VAMP3 (Vesicle associated membrane protein 3), Equus caballus

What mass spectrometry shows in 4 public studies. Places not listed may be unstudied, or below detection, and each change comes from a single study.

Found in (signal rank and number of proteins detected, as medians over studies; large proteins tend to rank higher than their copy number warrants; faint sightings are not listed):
myofibroblasts | no. 1000 of 3200 (1 study)
endometrium | no. 1100 of 2000 (1 study)
left ventricle | no. 1900 of 3600 (2 studies, 1800 to 2100)
right atrium | no. 2300 of 3900 (2 studies, 1800 to 2800)
left atrium | no. 2300 of 3800 (2 studies, 1900 to 2700)
right ventricle | no. 2800 of 4600 (1 study)